**Proteome of proliferating mouse spinal cord neural stem cell neurospheres (rows 1–357 of 5368)**

Neural stem cells lining the central canal of the adult spinal cord were taken from PDGFRA-GFP mice and grown as neurospheres for a week with EGF and bFGF, which keep them proliferating. The cultures were infected with an adenovirus carrying either GFP alone or a non-phosphorylatable YAP1 (S5A). That form escapes Hippo-pathway inhibition and stays active in the nucleus. This page combines both kinds of culture into a single profile.

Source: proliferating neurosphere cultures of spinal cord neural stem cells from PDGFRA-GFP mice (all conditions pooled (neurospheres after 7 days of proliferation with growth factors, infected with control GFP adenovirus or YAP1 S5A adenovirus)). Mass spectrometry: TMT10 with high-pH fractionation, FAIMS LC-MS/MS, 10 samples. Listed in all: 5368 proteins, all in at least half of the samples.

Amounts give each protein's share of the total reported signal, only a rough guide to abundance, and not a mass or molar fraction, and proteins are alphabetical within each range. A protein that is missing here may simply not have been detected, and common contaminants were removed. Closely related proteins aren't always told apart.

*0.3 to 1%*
Gene	Accession	Protein
Actg1/Actb	P63260	Actin, cytoplasmic 2
Ahnak	E9Q616	AHNAK nucleoprotein
Ckb	Q04447	Creatine kinase B-type
Dync1h1	Q9JHU4	Cytoplasmic dynein 1 heavy chain 1
Eef1a1	P10126	Elongation factor 1-alpha 1
Eef2	P58252	Elongation factor 2
Fasn	P19096	Fatty acid synthase
Flna	Q8BTM8	Filamin-A
Hsp90ab1	P11499	Heat shock protein HSP 90-beta
Hsp90b1	P08113	Endoplasmin
Hspa8	P63017	Heat shock cognate 71 kDa protein
Myh9	Q8VDD5	Myosin-9
Pkm	P52480	Pyruvate kinase PKM
Sptan1	P16546	Spectrin alpha chain, non-erythrocytic 1
Tubb5	P99024	Tubulin beta-5 chain
Vim	P20152	Vimentin

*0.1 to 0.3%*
Gene	Accession	Name
Aars1	Q8BGQ7	Alanine--tRNA ligase, cytoplasmic
Acly	Q91V92	ATP-citrate synthase
Aco2	Q99KI0	Aconitate hydratase, mitochondrial
Actn1	Q7TPR4	Alpha-actinin-1
Aldoa	P05064	Fructose-bisphosphate aldolase A
Anxa6	P14824	Annexin A6
Atp1a1	Q8VDN2	Sodium/potassium-transporting ATPase subunit alpha-1
Atp2a2	O55143	Sarcoplasmic/endoplasmic reticulum calcium ATPase 2
Atp5f1a	Q03265	ATP synthase F(1) complex subunit alpha, mitochondrial
Atp5f1b	P56480	ATP synthase F(1) complex catalytic subunit beta, mitochondrial
Calr	P14211	Calreticulin
Cand1	Q6ZQ38	Cullin-associated NEDD8-dissociated protein 1
Canx	P35564	Calnexin
Cct3	P80318	T-complex protein 1 subunit gamma
Cct4	P80315	T-complex protein 1 subunit delta
Cct6a	P80317	T-complex protein 1 subunit zeta
Cct7	P80313	T-complex protein 1 subunit eta
Cct8	P42932	T-complex protein 1 subunit theta
Cfl1	P18760	Cofilin-1
Chd4	Q6PDQ2	Chromodomain-helicase-DNA-binding protein 4
Cltc	Q68FD5	Clathrin heavy chain 1
Copa	Q8CIE6	Coatomer subunit alpha
Csde1	Q91W50	Cold shock domain-containing protein E1
Dbi	P31786	Acyl-CoA-binding protein
Ddb1	Q3U1J4	DNA damage-binding protein 1
Ddx1	Q91VR5	ATP-dependent RNA helicase DDX1
Ddx21	Q9JIK5	Nucleolar RNA helicase 2
Ddx5	Q61656	Probable ATP-dependent RNA helicase DDX5
Dhx9	O70133	ATP-dependent RNA helicase A
Dpysl2	O08553	Dihydropyrimidinase-related protein 2
Dst	Q91ZU6	Dystonin
Eef1g	Q9D8N0	Elongation factor 1-gamma
Eif2s3x	Q9Z0N1	Eukaryotic translation initiation factor 2 subunit 3, X-linked
Eif3a	P23116	Eukaryotic translation initiation factor 3 subunit A
Eif3b	Q8JZQ9	Eukaryotic translation initiation factor 3 subunit B
Eif4a1	P60843	Eukaryotic initiation factor 4A-I
Eif4g1	Q6NZJ6	Eukaryotic translation initiation factor 4 gamma 1
Eno1	P17182	Alpha-enolase
Eprs1	Q8CGC7	Bifunctional glutamate/proline--tRNA ligase
Flnb	Q80X90	Filamin-B
Ganab	Q8BHN3	Neutral alpha-glucosidase AB
Gapdh	P16858	Glyceraldehyde-3-phosphate dehydrogenase
Gcn1	E9PVA8	Stalled ribosome sensor GCN1
Gdi2	Q61598	Rab GDP dissociation inhibitor beta
Got2	P05202	Aspartate aminotransferase, mitochondrial
Gpi	P06745	Glucose-6-phosphate isomerase
Gstm1	P10649	Glutathione S-transferase Mu 1
H1-3	P43277	Histone H1.3
H2bc12	Q8CGP1	Histone H2B type 1-K
H4c1	P62806	Histone H4
Hadha	Q8BMS1	Trifunctional enzyme subunit alpha, mitochondrial
Hdlbp	Q8VDJ3	Vigilin
Hip1	Q8VD75	Huntingtin-interacting protein 1
Hist1h2af/Hist1h2ap/Hist1h2ao/…	Q8CGP5	Histone H2A type 1-F
Hnrnpa2b1	O88569	Heterogeneous nuclear ribonucleoproteins A2/B1
Hnrnpa3	Q8BG05	Heterogeneous nuclear ribonucleoprotein A3
Hnrnpab	Q99020	Heterogeneous nuclear ribonucleoprotein A/B
Hnrnpd	Q60668	Heterogeneous nuclear ribonucleoprotein D0
Hnrnpk	P61979	Heterogeneous nuclear ribonucleoprotein K
Hnrnpm	Q9D0E1	Heterogeneous nuclear ribonucleoprotein M
Hnrnpu	Q8VEK3	Heterogeneous nuclear ribonucleoprotein U
Hsp90aa1	P07901	Heat shock protein HSP 90-alpha
Hspa4	Q61316	Heat shock 70 kDa protein 4
Hspa5	P20029	Endoplasmic reticulum chaperone BiP
Hspa9	P38647	Stress-70 protein, mitochondrial
Hspd1	P63038	60 kDa heat shock protein, mitochondrial
Idh2	P54071	Isocitrate dehydrogenase [NADP], mitochondrial
Immt	Q8CAQ8	MICOS complex subunit Mic60
Ipo5	Q8BKC5	Importin-5
Kpnb1	P70168	Importin subunit beta-1
Ldha	P06151	L-lactate dehydrogenase A chain
Lgals1	P16045	Galectin-1
Lmnb1	P14733	Lamin-B1
Lrpprc	Q6PB66	Leucine-rich PPR motif-containing protein, mitochondrial
Macf1	Q9QXZ0	Microtubule-actin cross-linking factor 1, isoforms 1/2/3/4
Map2	P20357	Microtubule-associated protein 2
Map4	P27546	Microtubule-associated protein 4
Mdh2	P08249	Malate dehydrogenase, mitochondrial
Msn	P26041	Moesin
Mthfd1	Q922D8	C-1-tetrahydrofolate synthase, cytoplasmic
Mybbp1a	Q7TPV4	Myb-binding protein 1A
Myh10	Q61879	Myosin-10
Ncl	P09405	Nucleolin
Nes	Q6P5H2	Nestin
Nme1	P15532	Nucleoside diphosphate kinase A
Npm1	Q61937	Nucleophosmin
P4hb	P09103	Protein disulfide-isomerase
Pabpc1	P29341	Polyadenylate-binding protein 1
Parp1	P11103	Poly [ADP-ribose] polymerase 1
Pdia3	P27773	Protein disulfide-isomerase A3
Pdia4	P08003	Protein disulfide-isomerase A4
Pgam1	Q9DBJ1	Phosphoglycerate mutase 1
Pgk1	P09411	Phosphoglycerate kinase 1
Ppia	P17742	Peptidyl-prolyl cis-trans isomerase A
Ppib	P24369	Peptidyl-prolyl cis-trans isomerase B
Prdx1	P35700	Peroxiredoxin-1
Psat1	Q99K85	Phosphoserine aminotransferase
Psmd1	Q3TXS7	26S proteasome non-ATPase regulatory subunit 1
Psmd2	Q8VDM4	26S proteasome non-ATPase regulatory subunit 2
Rack1	P68040	Small ribosomal subunit protein RACK1
Rpl3	P27659	Large ribosomal subunit protein uL3
Rpl4	Q9D8E6	Large ribosomal subunit protein uL4
Rpl5	P47962	Large ribosomal subunit protein uL18
Rpl6	P47911	Large ribosomal subunit protein eL6
Rpl7	P14148	Large ribosomal subunit protein uL30
Rpn1	Q91YQ5	Dolichyl-diphosphooligosaccharide--protein glycosyltransferase subunit 1
Rps2	P25444	Small ribosomal subunit protein uS5
Rps27a/Ubb/Ubc	P62983	Ubiquitin-ribosomal protein eS31 fusion protein
Rps3	P62908	Small ribosomal subunit protein uS3
Rps3a	P97351	Small ribosomal subunit protein eS1
Rps4x	P62702	Small ribosomal subunit protein eS4
Rps9	Q6ZWN5	Small ribosomal subunit protein uS4
Rrbp1	Q99PL5	Ribosome-binding protein 1
Serpinh1	P19324	Serpin H1
Slc25a5	P51881	ADP/ATP translocase 2
Smc1a	Q9CU62	Structural maintenance of chromosomes protein 1A
Smc2	Q8CG48	Structural maintenance of chromosomes protein 2
Snd1	Q78PY7	Staphylococcal nuclease domain-containing protein 1
Snrnp200	Q6P4T2	U5 small nuclear ribonucleoprotein 200 kDa helicase
Sptbn1	Q62261	Spectrin beta chain, non-erythrocytic 1
Ssb	P32067	Lupus La protein homolog
Stip1	Q60864	Stress-induced-phosphoprotein 1
Syncrip	Q7TMK9	Heterogeneous nuclear ribonucleoprotein Q
Tcp1	P11983	T-complex protein 1 subunit alpha
Tjp1	P39447	Tight junction protein 1
Tkt	P40142	Transketolase
Tln1	P26039	Talin-1
Tnc	Q80YX1	Tenascin
Tpi1	P17751	Triosephosphate isomerase
Tpm1	P58771	Tropomyosin alpha-1 chain
Tpp2	Q64514	Tripeptidyl-peptidase 2
Tpr	F6ZDS4	Nucleoprotein TPR
Tuba1a/Tuba3a	P68369	Tubulin alpha-1A chain
Txn	P10639	Thioredoxin
Uba1	Q02053	Ubiquitin-like modifier-activating enzyme 1
Vcl	Q64727	Vinculin
Vcp	Q01853	Transitional endoplasmic reticulum ATPase
Vdac1	Q60932	Non-selective voltage-gated ion channel VDAC1
Vdac2	Q60930	Non-selective voltage-gated ion channel VDAC2
Wdr1	O88342	WD repeat-containing protein 1
Ywhae	P62259	14-3-3 protein epsilon
Ywhaz	P63101	14-3-3 protein zeta/delta

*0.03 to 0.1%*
Gene name	Protein id	Description
Abce1	P61222	ATP-binding cassette sub-family E member 1
Acaca	Q5SWU9	Acetyl-CoA carboxylase 1
Acadvl	P50544	Very long-chain specific acyl-CoA dehydrogenase, mitochondrial
Acat1	Q8QZT1	Acetyl-CoA acetyltransferase, mitochondrial
Actn4	P57780	Alpha-actinin-4
Ahcy	P50247	Adenosylhomocysteinase
Akap12	Q9WTQ5	A-kinase anchor protein 12
Aldh2	P47738	Aldehyde dehydrogenase, mitochondrial
Ank2	Q8C8R3	Ankyrin-2
Anp32a	O35381	Acidic leucine-rich nuclear phosphoprotein 32 family member A
Anxa2	P07356	Annexin A2
Anxa5	P48036	Annexin A5
Ap2b1	Q9DBG3	AP-2 complex subunit beta
Arf3/Arf1	P61205	ADP-ribosylation factor 3
Arhgdia	Q99PT1	Rho GDP-dissociation inhibitor 1
Atp5pd	Q9DCX2	ATP synthase peripheral stalk subunit d, mitochondrial
Atp5po	Q9DB20	ATP synthase peripheral stalk subunit OSCP, mitochondrial
Atxn2l	Q7TQH0	Ataxin-2-like protein
Bcap31	Q61335	B-cell receptor-associated protein 31
Bzw2	Q91VK1	eIF5-mimic protein 1
Cad	B2RQC6	Multifunctional protein CAD
Cald1	E9QA15	Caldesmon 1
Calm3/Calm2/Calm1	P0DP28	Calmodulin-3
Calu	O35887	Calumenin
Cap1	P40124	Adenylyl cyclase-associated protein 1
Cct2	P80314	T-complex protein 1 subunit beta
Cct5	P80316	T-complex protein 1 subunit epsilon
Ckap5	A2AGT5	Cytoskeleton-associated protein 5
Clasp1	Q80TV8	CLIP-associating protein 1
Cluh	Q5SW19	Clustered mitochondria protein homolog
Cnn3	Q9DAW9	Calponin-3
Copb1	Q9JIF7	Coatomer subunit beta
Copb2	O55029	Coatomer subunit beta'
Cs	Q9CZU6	Citrate synthase, mitochondrial
Cse1l	Q9ERK4	Exportin-2
Cttn	Q60598	Src substrate cortactin
Dars1	Q922B2	Aspartate--tRNA ligase, cytoplasmic
Ddx3x/D1Pas1	Q62167	ATP-dependent RNA helicase DDX3X
Dhx15	O35286	ATP-dependent RNA helicase DHX15
Dlat	Q8BMF4	Dihydrolipoyllysine-residue acetyltransferase component of pyruvate dehydrogenase complex, mitochondrial
Dnm1l	Q8K1M6	Dynamin-1-like protein
Dnmt1	P13864	DNA (cytosine-5)-methyltransferase 1
Dpysl3	Q62188	Dihydropyrimidinase-related protein 3
Dync1li1	Q8R1Q8	Cytoplasmic dynein 1 light intermediate chain 1
Eif2s1	Q6ZWX6	Eukaryotic translation initiation factor 2 subunit 1
Eif2s2	Q99L45	Eukaryotic translation initiation factor 2 subunit 2
Eif3c	Q8R1B4	Eukaryotic translation initiation factor 3 subunit C
Eif3l	Q8QZY1	Eukaryotic translation initiation factor 3 subunit L
Eif5a/Eif5a2	P63242	Eukaryotic translation initiation factor 5A-1
Elavl1	P70372	ELAV-like protein 1
Ephx1	Q9D379	Epoxide hydrolase 1
Fabp5	Q05816	Fatty acid-binding protein 5
Fabp7	P51880	Fatty acid-binding protein, brain
Fdps	Q920E5	Farnesyl pyrophosphate synthase
Fh	P97807	Fumarate hydratase, mitochondrial
Fkbp4	P30416	Peptidyl-prolyl cis-trans isomerase FKBP4
Fscn1	Q61553	Fascin
Fus	P56959	RNA-binding protein FUS
G6pdx	Q00612	Glucose-6-phosphate 1-dehydrogenase X
Gap43	P06837	Neuromodulin
Gars1	Q9CZD3	Glycine--tRNA ligase
Gart	Q64737	Trifunctional purine biosynthetic protein adenosine-3
Glg1	Q61543	Golgi apparatus protein 1
Glud1	P26443	Glutamate dehydrogenase 1, mitochondrial
Gmps	Q3THK7	GMP synthase [glutamine-hydrolyzing]
Gtf2i	Q9ESZ8	General transcription factor II-I
H3-3a/H3-5	P84244	Histone H3.3
Hadhb	Q99JY0	Trifunctional enzyme subunit beta, mitochondrial
Hk1	P17710	Hexokinase-1
Hmgb1	P63158	High mobility group protein B1
Hmgb2	P30681	High mobility group protein B2
Hmgcs1	Q8JZK9	Hydroxymethylglutaryl-CoA synthase, cytoplasmic
Hnrnpa1	P49312	Heterogeneous nuclear ribonucleoprotein A1
Hnrnpl	Q8R081	Heterogeneous nuclear ribonucleoprotein L
Hnrnpr	Q8VHM5	Heterogeneous nuclear ribonucleoprotein Q
Hspe1	Q64433	10 kDa heat shock protein, mitochondrial
Huwe1	Q7TMY8	E3 ubiquitin-protein ligase HUWE1
Hyou1	Q9JKR6	Hypoxia up-regulated protein 1
Iars1	Q8BU30	Isoleucine--tRNA ligase, cytoplasmic
Ide	Q9JHR7	Insulin-degrading enzyme
Idh1	O88844	Isocitrate dehydrogenase [NADP] cytoplasmic
Idh3a	Q9D6R2	Isocitrate dehydrogenase [NAD] subunit alpha, mitochondrial
Igf2r	Q07113	Cation-independent mannose-6-phosphate receptor
Ipo9	Q91YE6	Importin-9
Iqgap1	Q9JKF1	Ras GTPase-activating-like protein IQGAP1
Kars1	Q99MN1	Lysine--tRNA ligase
Khsrp	Q3U0V1	Far upstream element-binding protein 2
Kif5b	Q61768	Kinesin-1 heavy chain
Ktn1	Q61595	Kinectin
Lamc1	P02468	Laminin subunit gamma-1
Lars1	Q8BMJ2	Leucine--tRNA ligase, cytoplasmic
Ldhb	P16125	L-lactate dehydrogenase B chain
Lmna	P48678	Prelamin-A/C
Lrp1	Q91ZX7	Prolow-density lipoprotein receptor-related protein 1
Map1b	P14873	Microtubule-associated protein 1B
Mat2a	Q3THS6	S-adenosylmethionine synthase isoform type-2
Matr3	Q8K310	Matrin-3
Mcm4	P49717	DNA replication licensing factor MCM4
Mcm5	P49718	DNA replication licensing factor MCM5
Mcm6	P97311	DNA replication licensing factor MCM6
Mdh1	P14152	Malate dehydrogenase, cytoplasmic
Mki67	E9PVX6	Proliferation marker protein Ki-67
Mta2	Q9R190	Metastasis-associated protein MTA2
Myef2	Q8C854	Myelin expression factor 2
Myof	Q69ZN7	Myoferlin
Nasp	Q99MD9	Nuclear autoantigenic sperm protein
Ncapd2	Q8K2Z4	Condensin complex subunit 1
Ndufs1	Q91VD9	NADH-ubiquinone oxidoreductase 75 kDa subunit, mitochondrial
Npepps	Q11011	Puromycin-sensitive aminopeptidase
Numa1	E9Q7G0	Nuclear mitotic apparatus protein 1
Nup93	Q8BJ71	Nuclear pore complex protein Nup93
Ogdh	Q60597	2-oxoglutarate dehydrogenase complex component E1
Pa2g4	P50580	Proliferation-associated protein 2G4
Paics	Q9DCL9	Bifunctional phosphoribosylaminoimidazole carboxylase/phosphoribosylaminoimidazole succinocarboxamide synthetase
Pcbp1	P60335	Poly(rC)-binding protein 1
Pcna	P17918	Proliferating cell nuclear antigen
Pdia6	Q922R8	Protein disulfide-isomerase A6
Pdlim5	Q8CI51	PDZ and LIM domain protein 5
Pds5b	Q4VA53	Sister chromatid cohesion protein PDS5 homolog B
Pfn1	P62962	Profilin-1
Pgm1	Q9D0F9	Phosphoglucomutase-1
Phgdh	Q61753	D-3-phosphoglycerate dehydrogenase
Pls3	Q99K51	Plastin-3
Ppa1	Q9D819	Inorganic pyrophosphatase
Ppid	Q9CR16	Peptidyl-prolyl cis-trans isomerase D
Ppp1r12a	Q9DBR7	Protein phosphatase 1 regulatory subunit 12A
Ppp1r7	Q3UM45	Protein phosphatase 1 regulatory subunit 7
Ppp2r1a	Q76MZ3	Serine/threonine-protein phosphatase 2A 65 kDa regulatory subunit A alpha isoform
Prdx2	Q61171	Peroxiredoxin-2
Prep	Q9QUR6	Prolyl endopeptidase
Prmt1	Q9JIF0	Protein arginine N-methyltransferase 1
Prpf8	Q99PV0	Pre-mRNA-processing-splicing factor 8
Prrc2c	Q3TLH4	Protein PRRC2C
Psip1	Q99JF8	PC4 and SFRS1-interacting protein
Psma1	Q9R1P4	Proteasome subunit alpha type-1
Psmc1	P62192	26S proteasome regulatory subunit 4
Psmc2	P46471	26S proteasome regulatory subunit 7
Psmd3	P14685	26S proteasome non-ATPase regulatory subunit 3
Qars1	Q8BML9	Glutamine--tRNA ligase
Rab7a	P51150	Ras-related protein Rab-7a
Rac1/Rac3/Rac2	P63001	Ras-related C3 botulinum toxin substrate 1
Ran	P62827	GTP-binding nuclear protein Ran
Ranbp2	Q9ERU9	E3 SUMO-protein ligase RanBP2
Rars1	Q9D0I9	Arginine--tRNA ligase, cytoplasmic
Rbmxl1	Q91VM5	RNA binding motif protein, X-linked-like-1
Rdx	P26043	Radixin
Rock2	P70336	Rho-associated protein kinase 2
Rpl10a	P53026	Large ribosomal subunit protein uL1
Rpl11	Q9CXW4	Large ribosomal subunit protein uL5
Rpl15	Q9CZM2	Large ribosomal subunit protein eL15
Rpl23	P62830	Large ribosomal subunit protein uL14
Rpl24	Q8BP67	Large ribosomal subunit protein eL24
Rpl32	P62911	Large ribosomal subunit protein eL32
Rpl7a	P12970	Large ribosomal subunit protein eL8
Rplp0	P14869	Large ribosomal subunit protein uL10
Rpn2	Q9DBG6	Dolichyl-diphosphooligosaccharide--protein glycosyltransferase subunit 2
Rps11	P62281	Small ribosomal subunit protein uS17
Rps13	P62301	Small ribosomal subunit protein uS15
Rps15a	P62245	Small ribosomal subunit protein uS8
Rps16	P14131	Small ribosomal subunit protein uS9
Rps17	P63276	Small ribosomal subunit protein eS17
Rps19	Q9CZX8	Small ribosomal subunit protein eS19
Sae1	Q9R1T2	SUMO-activating enzyme subunit 1
Sdha	Q8K2B3	Succinate dehydrogenase [ubiquinone] flavoprotein subunit, mitochondrial
Sec31a	Q3UPL0	Protein transport protein Sec31A
Septin9	Q80UG5	Septin-9
Serbp1	Q9CY58	SERPINE1 mRNA-binding protein 1
Sf3b1	Q99NB9	Splicing factor 3B subunit 1
Sf3b2	Q3UJB0	Splicing factor 3B subunit 2
Sf3b3	Q921M3	Splicing factor 3B subunit 3
Sfpq	Q8VIJ6	Splicing factor, proline- and glutamine-rich
Shmt2	Q9CZN7	Serine hydroxymethyltransferase, mitochondrial
Slc25a3	Q8VEM8	Solute carrier family 25 member 3
Smarca5	Q91ZW3	SWI/SNF-related matrix-associated actin-dependent regulator of chromatin subfamily A member 5
Smc3	Q9CW03	Structural maintenance of chromosomes protein 3
Srgap2	Q91Z67	SLIT-ROBO Rho GTPase-activating protein 2
St13	Q99L47	Hsc70-interacting protein
Strap	Q9Z1Z2	Serine-threonine kinase receptor-associated protein
Suclg2	Q9Z2I8	Succinate--CoA ligase [GDP-forming] subunit beta, mitochondrial
Supt16h	Q920B9	FACT complex subunit SPT16
Tardbp	Q921F2	TAR DNA-binding protein 43
Tars1	Q9D0R2	Threonine--tRNA ligase 1, cytoplasmic
Top1	Q04750	DNA topoisomerase 1
Top2a	Q01320	DNA topoisomerase 2-alpha
Top2b	Q64511	DNA topoisomerase 2-beta
Tpm4	Q6IRU2	Tropomyosin alpha-4 chain
Tpt1	P63028	Translationally-controlled tumor protein
Trim28	Q62318	Transcription intermediary factor 1-beta
Tufm	Q8BFR5	Elongation factor Tu, mitochondrial
Uba2	Q9Z1F9	SUMO-activating enzyme subunit 2
Ubap2l	Q80X50	Ubiquitin-associated protein 2-like
Ubr4	A2AN08	E3 ubiquitin-protein ligase UBR4
Uggt1	Q6P5E4	UDP-glucose:glycoprotein glucosyltransferase 1
Upf1	Q9EPU0	Regulator of nonsense transcripts 1
Uqcrc2	Q9DB77	Cytochrome b-c1 complex subunit 2, mitochondrial
Vars1	Q9Z1Q9	Valine--tRNA ligase
Vdac3	Q60931	Non-selective voltage-gated ion channel VDAC3
Xpo1	Q6P5F9	Exportin-1
Yars1	Q91WQ3	Tyrosine--tRNA ligase, cytoplasmic

Nestin and vimentin, the intermediate filaments typical of neural stem and progenitor cells, rank near the top alongside creatine kinase B, cytoskeletal proteins and chaperones. Fatty acid synthase is also prominent, consistent with actively growing cells. Because control and YAP1-activated cultures are pooled, the profile reflects their mixture rather than either state alone.